bcas3 – BCAS3 microtubule associated cell migration factor, Danio rerio [A0A8M2B3U5]

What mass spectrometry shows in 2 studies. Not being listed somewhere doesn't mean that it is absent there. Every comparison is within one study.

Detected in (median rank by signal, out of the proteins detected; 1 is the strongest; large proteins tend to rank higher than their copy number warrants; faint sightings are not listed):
embryo: no. 4300 of 7700 (1 study)

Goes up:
day 14 (stationary phase) vs day 8 (exponential phase) [zebrafish PAC2 embryonic cell line cultured cells]: 1.8-fold (n=4)
day 28 (late stationary phase) vs day 4 (early exponential phase) [zebrafish PAC2 embryonic cell line cultured cells]: 1.9-fold (n=3)
day 18 (early stationary phase) vs day 7 (mid-exponential phase) [zebrafish PAC2 embryonic cell line cultured cells]: 2.6-fold (n=3)